# GDH1, NADP-specific glutamate dehydrogenase 1, Saccharomyces cerevisiae

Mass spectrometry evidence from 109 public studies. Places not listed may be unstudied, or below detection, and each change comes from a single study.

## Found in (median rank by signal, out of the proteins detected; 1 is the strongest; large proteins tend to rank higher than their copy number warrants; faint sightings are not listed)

cultured cells	no. 140 of 2800 (92 studies, middle half 76 to 220)
colonies	no. 190 of 2500 (1 study)
yeast bread (Triticum aestivum with Saccharomyces cerevisiae)	no. 350 of 1400 (1 study)

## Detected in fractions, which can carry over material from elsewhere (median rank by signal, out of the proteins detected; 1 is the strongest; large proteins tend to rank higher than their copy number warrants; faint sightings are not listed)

cultured cells, soluble fraction	no. 82 of 2200 (4 studies, 59 to 120)
cultured cells, cytosol	no. 140 of 2600 (1 study)
cultured cells, insoluble fraction	no. 160 of 3000 (2 studies, 110 to 220)
cultured cells, 24,000 g pellet	no. 310 of 3400 (1 study)
cultured cells, polysome fraction F2 (disomes)	no. 160 of 920 (1 study)
cultured cells, 12,000 g pellet	no. 320 of 3600 (1 study)
cultured cells, 78,000 g pellet	no. 290 of 2800 (1 study)
cultured cells, chromatin	no. 380 of 4600 (1 study)
cultured cells, monosome fraction F1	no. 180 of 1000 (1 study)
cultured cells, heavy polysome fraction F5	no. 150 of 680 (1 study)
cultured cells, polysome fraction F4	no. 170 of 810 (1 study)
cultured cells, polysome fraction F3	no. 180 of 840 (1 study)
cultured cells, mitochondria	no. 350 of 3000 (3 studies, 260 to 360)
cultured cells, 1,000 g pellet	no. 410 of 3900 (1 study)
cultured cells, 3,000 g pellet	no. 420 of 3900 (1 study)
cultured cells, 6,000 g pellet	no. 440 of 4000 (1 study)
cultured cells, ribosomes	no. 310 of 1900 (1 study)
cultured cells, vacuoles	no. 280 of 1200 (3 studies, 280 to 540)
cultured cells, nucleus	no. 640 of 3400 (2 studies, 420 to 850)

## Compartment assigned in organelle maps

cytosol	yeast cells

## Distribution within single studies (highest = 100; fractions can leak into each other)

fractions of cultured cells: whole 100, crude membranes 16, carbonate-washed membranes 6, ER membranes, Rtn1 immunoisolation 3
fractions of cultured cells: 100 kDa filter retentate 100, 50 kDa filter retentate 3
fractions of cultured cells: cytosol 100, 3,000 g pellet 24, 1,000 g pellet 23, 24,000 g pellet 22, down to 6,000 g pellet 19

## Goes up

Saccharomyces cerevisiae chemostat cultures at dilution rate 0.2 per hour | nitrogen limitation (C/N 30) vs carbon limitation | 2.6-fold (n=2)
Saccharomyces cerevisiae chemostat cultures at dilution rate 0.2 per hour | nitrogen limitation (C/N 50) vs carbon limitation | 1.8-fold (n=2)
Saccharomyces cerevisiae chemostat cultures at dilution rate 0.2 per hour | nitrogen limitation (C/N 115) vs carbon limitation | 1.7-fold (n=2)
Saccharomyces cerevisiae bioethanol strain Ethanol Red grown in anaerobic glucose-limited chemostats | 12 °C vs 30 °C | 2.2-fold (n=3)
whole-cell extracts of Saccharomyces cerevisiae cells sorted by replicative age | replicatively aged vs young cells, both in normal 2% dextrose | 3.7-fold (n=3)
Saccharomyces cerevisiae cells | 42 °C for 60 min vs 25 °C, Hsf1-depleted Msn2/4-deleted cells | 1.6-fold (n=3)
Saccharomyces cerevisiae cells | Hsf1 depletion with Msn2/Msn4 deletion vs wild type, at 37 °C for 60 min | 1.8-fold (n=3)
Saccharomyces cerevisiae cells | 30 min recovery vs YPE growth, wild type | 1.7-fold (n=3)
Saccharomyces cerevisiae cells | 2 h recovery vs YPE growth, wild type | 2.9-fold (n=3)
diploid SK1 budding yeast cells | 5 h vs 0 h in sporulation medium | 1.8-fold (n=3)
diploid SK1 budding yeast cells | 10 h vs 0 h in sporulation medium | 1.7-fold (n=3)
Saccharomyces cerevisiae cells | PAN3 deletion vs wild type | 1.6-fold (n=4)
Saccharomyces cerevisiae cells grown on synthetic minimal glucose medium for 24 h | PMR1 deletion vs wild type | 1.5-fold (n=3)
Saccharomyces cerevisiae W303-derived yeast cells | pho81 deletion vs wild type, both under phosphate starvation | 1.9-fold (n=3)
Saccharomyces cerevisiae W303-derived yeast cells | atg13 pho81 double deletion vs wild type, both under phosphate starvation | 1.8-fold (n=3)
clarified lysate of Saccharomyces cerevisiae BY4742 cells from log-phase culture | desiccated and rehydrated soluble fraction vs total lysate | 2.4-fold (n=3)
haploid Saccharomyces cerevisiae cells grown in SCD medium | prior heat shock vs no heat shock, 1 h glucose starvation | 2.1-fold (n=4)

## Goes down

BY4741 yeast cells | NatA knockout vs wild type, both grown on glycerol | 2.3-fold (n=3)
sucrose gradient fractions of formaldehyde-crosslinked cytoplasmic extracts from Saccharomyces cerevisiae BY4741 cells | 0.45 mM H2O2 (15 min) vs untreated, monosome fraction | 2.1-fold (n=4)
sucrose gradient fractions of formaldehyde-crosslinked cytoplasmic extracts from Saccharomyces cerevisiae BY4741 cells | 10 mM 3-AT (15 min) vs untreated, monosome fraction | 2.4-fold (n=4)
Saccharomyces cerevisiae BY4741 cells grown in YPD | 41°C for 4 h vs 25°C, in wild-type | 2.2-fold (n=3)
Saccharomyces cerevisiae BY4741 cells | 2 h glycerol at 37°C vs glucose, wild type | 3.5-fold (n=4)
whole-cell homogenate of Saccharomyces cerevisiae (strain SSY122) cells grown in SCD medium | 8 mM DTT (2 h) vs untreated | 1.6-fold (n=3)
Saccharomyces cerevisiae cells | ethanol vs glucose as carbon source, wild type | 1.8-fold (n=4)
whole cells of Saccharomyces cerevisiae strain BY4741 | oleate vs glucose as carbon source | 5.4-fold (n=4)

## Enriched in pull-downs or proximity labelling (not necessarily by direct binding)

GFP-trap pull-downs from Saccharomyces cerevisiae W303 cells | Mcm4-GFP pull-down vs untagged control, both untreated | 3.9-fold (n=4)
GFP-trap pull-downs from Saccharomyces cerevisiae W303 cells | Mcm4-GFP pull-down vs untagged control, both with MMS | 3.7-fold (n=3)
anti-GFP pull-downs from phosphate-starved Saccharomyces cerevisiae cells | GFP-Atg11 pull-down vs GFP alone | 3.6-fold (n=4)

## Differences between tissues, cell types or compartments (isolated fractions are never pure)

high-speed sedimentation fractions of cross-linked lysate of Saccharomyces cerevisiae cells expressing Myc-tagged Tpk3 | pellet vs supernatant fraction, unstressed | 27-fold lower (n=3)
Saccharomyces cerevisiae cells expressing Elo3 bait grown in SCD complete medium | Elo3-isolated ER membranes vs whole cell lysate | 6.3-fold lower (n=3)
Saccharomyces cerevisiae cells expressing Rtn1 bait grown in SCD complete medium | Rtn1-isolated ER membranes vs whole cell lysate | 5.5-fold lower (n=3)